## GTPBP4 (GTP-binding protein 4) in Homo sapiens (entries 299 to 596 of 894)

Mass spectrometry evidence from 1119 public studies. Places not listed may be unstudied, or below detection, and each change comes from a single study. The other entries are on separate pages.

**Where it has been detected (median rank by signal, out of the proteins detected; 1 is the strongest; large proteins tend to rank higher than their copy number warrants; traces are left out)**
• HSC-6 cells  #910 of 3200 (1 study)
• U2OS cells  #1100 of 5000 (17 studies, middle half 930 to 1700)
• HaCaT cells  #1000 of 3900 (7 studies, 190 to 1500)
• MCF10A cells  #1100 of 4500 (10 studies, middle half 870 to 1300)
• OMM2.5 cells  #940 of 3400 (1 study)
• 143B cells  #1100 of 4500 (1 study)
• PC-3 and PC-3M cells  #840 of 2600 (1 study)
• dermal microvascular endothelial cells  #1300 of 6700 (2 studies, 1100 to 1600)
• CD8+ CAR-T cells  #1300 of 6400 (1 study)
• OCI-AML2 cells  #1200 of 5200 (2 studies, 940 to 1400)
• trophectoderm stem cells  #900 of 3000 (1 study)
• hTERT RPE-1 cells  #1400 of 7100 (3 studies, 530 to 1700)
• HepG2 cells  #1300 of 5800 (21 studies, middle half 700 to 1600)
• HPAF-II cells  #1200 of 4900 (1 study)
• cardiac microtissue  #960 of 3300 (1 study)
• EA.hy926 cells  #1500 of 7900 (2 studies, 720 to 2200)
• diffuse intrinsic pontine glioma cells  #850 of 2600 (1 study)
• SCC-25 cells  #960 of 3300 (1 study)
• T cells  #1100 of 4400 (5 studies, 840 to 1500)
• Mono-Mac-6 cells  #1300 of 6000 (1 study)
• prostate tumor orthograft (Homo sapiens with Mus musculus)  #920 of 3000 (1 study)
• LS174T cells  #1200 of 4700 (2 studies, 990 to 1300)
• pancreatic stellate cells  #1100 of 4200 (1 study)
• MOLT-16 cells  #990 of 3400 (1 study)
• NB4 cells  #1200 of 4900 (2 studies, 820 to 1600)
• SK-N-SH cells (Homo sapiens with Japanese encephalitis virus)  #970 of 3200 (1 study)
• ChiPS4 cells  #1100 of 3900 (1 study)
• HCT-15 cells  #1300 of 5400 (1 study)
• bone marrow plasma cells  #1200 of 4900 (2 studies, 1100 to 1300)
• pericytes  #1400 of 6500 (1 study)
• Huh1 cells  #1300 of 5900 (2 studies, 1100 to 1600)
• MM.1S cells  #1300 of 5600 (8 studies, middle half 1200 to 2000)
• THP-1 cells  #1200 of 4800 (17 studies, middle half 1100 to 1500)
• MNT-1 cells  #1300 of 5800 (2 studies, 1300 to 1400)
• AsPC-1 cells  #1300 of 5300 (2 studies)
• THP-1 macrophages (Homo sapiens with Vaccinia virus)  #1500 of 7200 (1 study)
• A549-ACE2 cells (Homo sapiens with Severe acute respiratory syndrome-related coronavirus)  #1400 of 5700 (1 study)
• SET-2 cells  #1400 of 5900 (1 study)
• glioblastoma stem cells  #980 of 2900 (2 studies, 770 to 1200)
• CHME3 cells  #1100 of 3800 (1 study)
• aortic smooth muscle cells  #1300 of 5300 (1 study)
• HPB-ALL cells  #1000 of 3200 (1 study)
• brain endothelial cells  #1700 of 8500 (1 study)
• Huh7 xenograft tumor (Homo sapiens with Mus musculus)  #1200 of 4400 (1 study)
• HFF-1 cells (Homo sapiens with Human betaherpesvirus 5)  #1300 of 5100 (1 study)
• testis  #1400 of 5700 (1 study)
• Merkel cell carcinoma xenograft tumor (Homo sapiens with Mus musculus)  #1900 of 11000 (1 study)
• peripheral blood leukemia cells  #1400 of 5600 (3 studies, 1300 to 1600)
• AML cells  #1400 of 5800 (4 studies, 230 to 2100)
• fibroblasts (Homo sapiens with human cytomegalovirus)  #1500 of 6600 (1 study)
• organotypic epidermis  #1500 of 6700 (1 study)
• brain microvascular endothelial cells  #1300 of 4900 (5 studies, 960 to 1700)
• low-grade serous ovarian carcinoma cell lines  #1400 of 5500 (1 study)
• ACHN cells  #1100 of 3400 (1 study)
• SK-N-SH cells  #1100 of 3300 (1 study)
• NCI-H1650 cells  #1100 of 3300 (1 study)
• AC16 cells  #1500 of 6500 (2 studies, 1200 to 1800)
• tumor  #1500 of 6200 (1 study)
• enteroids  #1500 of 6300 (1 study)
• RPE1 cells  #1000 of 3000 (5 studies, 480 to 2100)
• umbilical vein endothelial cells  #1400 of 5600 (4 studies, 1200 to 2000)
• H1792 cells  #1000 of 2900 (1 study)
• H1688 cells  #880 of 2200 (1 study)
• SK-N-SH cells (Homo sapiens with West Nile virus)  #1100 of 3200 (1 study)
• C3A cells  #1100 of 3400 (1 study)
• iPSC-derived cardiomyocyte differentiation culture  #1300 of 4400 (1 study)
• SUP-T1 cells  #990 of 2700 (2 studies, 860 to 1100)
• VCaP cells  #1500 of 6300 (2 studies, 740 to 2300)
• CD4+CCR6+ T cells  #1300 of 5000 (1 study)
• SW1463 cells  #1800 of 8600 (1 study)
• PNT1A cells  #1400 of 5300 (1 study)
• H9 embryonic stem cells  #1300 of 4600 (1 study)
• HEK293T cells (Homo sapiens with Human immunodeficiency virus 1)  #540 of 800 (1 study)
• retinal pigment epithelium  #1600 of 7100 (1 study)
• DAOY cells  #1500 of 5900 (2 studies, 1100 to 1900)
• induced neurons  #1600 of 6700 (4 studies, 830 to 2800)
• iPSC-derived myoblasts  #1500 of 5700 (1 study)
• JJN-3 cells  #1800 of 8400 (1 study)
• 2102Ep cells  #1100 of 3200 (1 study)
• SaOS-2 cells  #1400 of 5400 (2 studies, 1400 to 1500)
• P12-ICHIKAWA cells  #1100 of 3300 (1 study)
• VL-17A cells  #1500 of 6100 (1 study)
• HPAC cells  #1500 of 6100 (1 study)
• NUGC cells  #930 of 2200 (1 study)
• peripheral blood AML blasts  #1500 of 5500 (1 study)
• limbal epithelial stem cells  #1300 of 4100 (1 study)
• exocrine pancreas parenchyma  #1500 of 5900 (1 study)
• EGI-1 cells  #1500 of 5800 (1 study)
• WPMY-1 cells  #1100 of 3100 (1 study)
• iPSC-derived astrocytes (Homo sapiens with JC polyomavirus)  #1700 of 7600 (1 study)
• CCRF-CEM cells  #1200 of 3600 (1 study)
• aortic endothelial cells  #1800 of 8600 (1 study)
• A-498 cells  #1500 of 5300 (2 studies, 1100 to 1800)
• IMR-90 cells  #1700 of 7500 (1 study)
• ARPE-19 cells  #1600 of 6600 (2 studies, 980 to 2300)
• AGS cells  #1500 of 5300 (3 studies, 1300 to 1600)
• brainstem organoids  #1100 of 3000 (1 study)
• LP-1 cells  #1800 of 8100 (1 study)
• HEK293T cells (Homo sapiens with Human immunodeficiency virus 2)  #600 of 890 (1 study)
• hematopoietic stem cells  #1200 of 3500 (1 study)
• CD4+ CAR-T cells  #1500 of 5100 (1 study)
• OPM-2 cells  #1800 of 8100 (1 study)
• mesenchymal stem cells  #1400 of 4800 (4 studies, 380 to 2000)
• PEER cells  #1200 of 3400 (1 study)
• WI-38 cells  #1000 of 2500 (1 study)
• choroid plexus organoids  #1600 of 6300 (1 study)
• HUVEC  #1700 of 6500 (5 studies, 830 to 2000)
• epidermal keratinocytes  #1200 of 3400 (2 studies, 870 to 1500)
• MCF7-TR cells  #1200 of 3100 (1 study)
• UM-UC-3 cells  #1300 of 4100 (2 studies, 700 to 2000)
• luminal progenitor cells  #1600 of 5800 (1 study)
• astrocytes (Homo sapiens with Human immunodeficiency virus 1 with Severe acute respiratory syndrome coronavirus 2)  #1600 of 5600 (1 study)
• cancer-associated fibroblasts  #1700 of 6700 (2 studies, 1600 to 1900)
• pancreatic neuroendocrine neoplasm  #1800 of 7000 (1 study)
• neural stem cells  #1900 of 8400 (2 studies, 1900 to 2000)
• frontal lobe  #1100 of 3000 (1 study)
• CD34+ bone marrow cells  #1400 of 4100 (1 study)
• kidney endothelial cells  #2000 of 8500 (1 study)
• astrocytes  #1500 of 4800 (2 studies, 1400 to 1500)
• KM12SM cells  #1700 of 6700 (1 study)
• lung endothelial cells  #2000 of 8500 (1 study)
• SUIT-2.028 cells  #890 of 1700 (1 study)
• MV4-11 cells  #1700 of 6300 (6 studies, 1100 to 3200)
• ECRF24 cells  #1200 of 3300 (1 study)
• leukemic stem/progenitor cells  #1900 of 7800 (1 study)
• iPSC-derived endothelial cells  #1800 of 6700 (1 study)
• NCI-H292 cells  #1700 of 6000 (1 study)
• epidermis  #1100 of 2600 (1 study)
• Panc 10.05 cells  #1600 of 5500 (1 study)
• H1944 cells  #1100 of 2700 (1 study)
• pericytes (Homo sapiens with Severe acute respiratory syndrome coronavirus 2)  #1800 of 6500 (1 study)
• KM12C cells  #1800 of 6800 (1 study)
• astrocytes (Homo sapiens with Severe acute respiratory syndrome coronavirus 2)  #1600 of 5600 (1 study)
• pericytes (Homo sapiens with Human immunodeficiency virus 1 with Severe acute respiratory syndrome coronavirus 2)  #1800 of 6500 (1 study)
• THP-1 macrophages  #1600 of 4900 (7 studies, 1300 to 2200)
• mobilized peripheral blood CD34+ cells  #2000 of 8300 (1 study)
• SQ20B cells  #1300 of 3200 (1 study)
• ERα-CALUX cells  #1500 of 4700 (1 study)
• MFM223 and MDA-MB-231 cells  #1900 of 6900 (1 study)
• KURAMOCHI cells  #1600 of 5100 (1 study)
• iPSC-derived microglia  #1800 of 6700 (2 studies, 1700 to 2000)
• iPSC-derived neurons  #1900 of 6800 (6 studies, 600 to 3300)
• intracellular in epithelial cells (Pseudomonas aeruginosa with Homo sapiens)  #1500 of 4200 (1 study)
• foreskin fibroblasts  #1900 of 7200 (1 study)
• patient-derived tumoroids  #1800 of 6600 (1 study)
• iPSC-derived astrocytes  #1900 of 6800 (4 studies, 1200 to 2300)
• BEAS-2B cells  #1600 of 5200 (2 studies, 1600 to 1700)
• Ewing sarcoma cells  #2000 of 7300 (1 study)
• intestinal epithelial cell monolayers  #1700 of 5500 (1 study)
• HFFF-TERT fibroblasts (Homo sapiens with human cytomegalovirus)  #1700 of 5800 (1 study)
• iPSC-derived midbrain progenitor cells  #1900 of 6700 (1 study)
• naive T cells  #1700 of 5400 (1 study)
• HK-2 cells  #1600 of 4600 (2 studies)
• Caki-2 cells  #1300 of 3300 (1 study)
• LN-229 cells  #1000 of 2000 (2 studies, 570 to 1500)
• skin tumor  #1900 of 6500 (1 study)
• iPSC-derived cardioids  #1600 of 4600 (1 study)
• SW48 cells  #1400 of 3400 (1 study)
• glioblastoma cells  #1900 of 6800 (4 studies, 720 to 3800)
• lung tumor  #1700 of 5100 (4 studies, 1100 to 2200)
• T47D cells  #1500 of 4300 (8 studies, middle half 860 to 1800)
• SK-OV-3 cells  #1600 of 4400 (4 studies, 1100 to 2000)
• MKN cells  #1100 of 2200 (1 study)
• liver endothelial cells  #2200 of 8400 (1 study)
• ovarian tumor  #2100 of 7300 (3 studies, 1700 to 3300)
• Capan-2 cells  #1700 of 4900 (1 study)
• kidney organoids  #1600 of 4200 (1 study)
• keratinocytes  #1600 of 4200 (5 studies, 1200 to 2200)
• BT40 cells  #1600 of 4600 (1 study)
• cardiac endothelial cells  #2200 of 8400 (1 study)
• oral squamous cell carcinoma tissue  #1000 of 1700 (1 study)
• adipose-derived stem cells  #1400 of 3100 (1 study)
• medulloblastoma tumor  #2200 of 8300 (1 study)
• skin fibroblasts  #1600 of 4400 (7 studies, 1200 to 2600)
• CD8+ T cells  #1300 of 2800 (2 studies, 1000 to 1600)
• cerebral organoids  #2000 of 6500 (6 studies, 1700 to 2400)
• HBLAK cells  #1200 of 2400 (1 study)
• low-grade serous ovarian cancer cells  #1400 of 3400 (1 study)
• NT2-D1 cells  #1700 of 4800 (1 study)
• blood outgrowth endothelial cells  #2300 of 8300 (1 study)
• SCC61 cells  #1400 of 3300 (1 study)
• trophoblast stem cells  #1800 of 5200 (2 studies)
• HSB-2 cells  #1500 of 3300 (1 study)
• BT-474 cells  #1900 of 5800 (4 studies, 580 to 3100)
• BT12 cells  #1200 of 2400 (1 study)
• dermal fibroblasts  #1900 of 5700 (8 studies, middle half 1800 to 2500)
• bronchial epithelial cells  #1700 of 4600 (2 studies, 480 to 3000)
• HFE cells  #1100 of 1700 (1 study)
• U251 cells  #1900 of 5400 (3 studies, 980 to 2300)
• head and neck squamous cell carcinoma tumor  #2500 of 9200 (1 study)
• neuroepithelial stem cells  #1500 of 3200 (1 study)
• ventricular zone  #1300 of 2600 (1 study)
• pancreatic tumor  #2400 of 8200 (2 studies, 2300 to 2500)
• nasal mucosa  #1700 of 4000 (1 study)
• activated CD4+ T cells  #1600 of 3400 (1 study)
• RPTEC/TERT1 cells  #1700 of 4000 (1 study)
• AML blasts  #2000 of 5800 (2 studies, 1700 to 2400)
• peripheral blood leukocytes  #1700 of 4100 (1 study)
• H1975 cells  #1500 of 3000 (1 study)
• exocrine pancreas  #2100 of 5800 (2 studies)
• ovarian carcinoma  #1800 of 4400 (1 study)
• olfactory neuroepithelial cells  #1500 of 2900 (1 study)
• iPSC-derived retinal pigment epithelium  #2400 of 7600 (1 study)
• 786-O cells  #1300 of 2200 (1 study)
• thymus  #1500 of 3100 (1 study)
• endothelial colony forming cells  #2500 of 8300 (1 study)
• bone marrow mesenchymal progenitor cells  #1600 of 3500 (1 study)
• HGEK-16 gingival keratinocytes (Homo sapiens with Aggregatibacter aphrophilus with Aggregatibacter actinomycetemcomitans)  #1600 of 3300 (1 study)
• HGEK-16 gingival keratinocytes (Homo sapiens with Aggregatibacter actinomycetemcomitans)  #1600 of 3300 (1 study)
• endothelial cells  #1800 of 4300 (1 study)
• SGBS preadipocytes  #1400 of 2600 (1 study)
• pancreas  #2200 of 6200 (3 studies, 1700 to 3700)
• colorectal tumor  #2200 of 6100 (3 studies, 1700 to 3000)
• meibomian gland carcinoma cells  #1700 of 3800 (1 study)
• KARPAS-45 cells  #1600 of 3400 (1 study)
• subcutaneous adipose tissue  #1800 of 3900 (1 study)
• HGEK-16 gingival keratinocytes  #1600 of 3100 (1 study)
• THP-1 cells (Homo sapiens with Mycobacterium marinum)  #1600 of 3100 (1 study)
• HFF-1 cells  #2000 of 4700 (4 studies, 1500 to 2100)
• Purkinje cells  #1700 of 3400 (1 study)
• telencephalic organoids  #2200 of 5900 (1 study)
• metastatic pancreatic ductal adenocarcinoma tumor  #2400 of 7000 (1 study)
• MKL-1 cells (Homo sapiens with Merkel cell polyomavirus)  #1800 of 3900 (1 study)
• double-positive cells  #2200 of 5800 (1 study)
• tonsil  #2000 of 5000 (1 study)
• myoblasts  #1700 of 3400 (1 study)
• granulosa cells  #2000 of 4600 (3 studies, 1800 to 2300)
• pancreatic duct-like organoids  #2100 of 5000 (2 studies, 1400 to 2700)
• SNU-387 cells  #2300 of 6300 (2 studies, 1700 to 2900)
• breast tumor  #1900 of 4400 (6 studies, 1100 to 2800)
• transplanted colon organoids  #2000 of 4700 (1 study)
• memory T cells  #2200 of 5500 (1 study)
• articular chondrocytes  #2500 of 7200 (1 study)
• hESC-derived organoids  #2500 of 7200 (1 study)
• amniotic fluid cells  #1600 of 2700 (1 study)
• neurons  #2300 of 5800 (1 study)
• induced regulatory T cells  #1800 of 3500 (1 study)
• H226 cells  #1700 of 3100 (1 study)
• breast  #2400 of 6600 (2 studies, 1200 to 3700)
• bladder cancer cell lines  #2100 of 4900 (1 study)
• HGEK-16 gingival keratinocytes (Homo sapiens with Aggregatibacter aphrophilus)  #1800 of 3300 (1 study)
• oral squamous cell carcinoma  #2100 of 4600 (1 study)
• adrenal gland  #2600 of 6900 (2 studies, 2000 to 3200)
• myotubes  #1600 of 2500 (1 study)
• myoblasts (Homo sapiens with Zika virus)  #1800 of 3300 (1 study)
• umbilical cord blood  #1500 of 2200 (1 study)
• jejunal enteroids  #2600 of 6700 (1 study)
• lung  #2700 of 7300 (4 studies, 1400 to 4100)
• colorectal adenoma  #2300 of 5200 (2 studies, 1400 to 3100)
• esophagus  #2400 of 5900 (2 studies, 1600 to 3300)
• podocytes  #1700 of 2900 (1 study)
• melanoma  #2700 of 7400 (2 studies, 1800 to 3700)
• kidney tubulointerstitium  #2600 of 6800 (1 study)
• OE19 cells  #1800 of 3200 (1 study)
• pluripotent stem cell-derived neurons  #2000 of 4100 (1 study)
• liver spheroids  #2500 of 5900 (1 study)
• SCaBER cells  #2400 of 5400 (1 study)
• microglia  #2800 of 7200 (1 study)
• synovial membrane  #2700 of 7000 (1 study)
• pancreatic tumor epithelium  #1800 of 3200 (1 study)
• low-density neutrophils  #1900 of 3200 (1 study)
• KGN cells  #2100 of 4100 (3 studies, 1800 to 2600)
• hepatocytes  #2200 of 4300 (4 studies, 1700 to 2300)
• cortical plate  #1700 of 2600 (1 study)
• vertebra bone marrow  #2500 of 5400 (1 study)
• liver metastasis  #2800 of 7000 (1 study)
• iPSC-derived macrophages  #2800 of 7200 (2 studies, 2800 to 2900)
• craniopharyngioma  #2000 of 3600 (1 study)
• CD3+ T cells  #1900 of 3100 (1 study)
• pancreatic islets  #2600 of 5800 (2 studies, 2400 to 2700)
• cardiac organoids  #2500 of 5200 (2 studies, 2200 to 2700)
• myospheres  #1700 of 2500 (1 study)
• stem cell-derived islets  #2400 of 4700 (1 study)
• HMEC-1 cells  #2000 of 3300 (1 study)
• midbrain organoids  #2700 of 6300 (1 study)
• HFF-1 cells (Homo sapiens with Monkeypox virus)  #1900 of 3000 (1 study)
• 92-1 cells  #1900 of 2900 (1 study)
• skin-derived mast cells  #2200 of 4100 (1 study)
• MUTZ-3 cells  #2300 of 4200 (1 study)
• monocytes  #1900 of 2800 (1 study)
• LOUCY cells  #2200 of 3600 (1 study)
• bone marrow mesenchymal stromal cells  #2500 of 4800 (2 studies, 2400 to 2600)
• kidney  #2700 of 5400 (2 studies, 2400 to 2900)
• epidermis of skin equivalent  #2200 of 3700 (1 study)
• induced hepatocytes  #2800 of 5900 (1 study)
• peripheral blood mononuclear cells  #2800 of 6100 (4 studies, 2300 to 3300)
• prostate cancer organoids  #3100 of 7100 (1 study)
• epithelial cells  #2000 of 2900 (1 study)
• pelvis bone marrow  #2700 of 5500 (1 study)
• pleura  #2800 of 5500 (1 study)
• monocyte-derived macrophages  #2800 of 5700 (4 studies, 1200 to 3400)
• coronary artery endothelial cells  #2600 of 4800 (2 studies, 2200 to 2900)
• skin  #2600 of 5000 (4 studies, 1500 to 3500)
• pelvis  #2700 of 5400 (1 study)
• LGG275 astrocytoma cells  #2700 of 5300 (1 study)
• synovial fibroblasts  #2900 of 6000 (1 study)
• UPMD2 cells  #2100 of 3200 (1 study)
• H4 neuroglioma cells  #2200 of 3500 (1 study)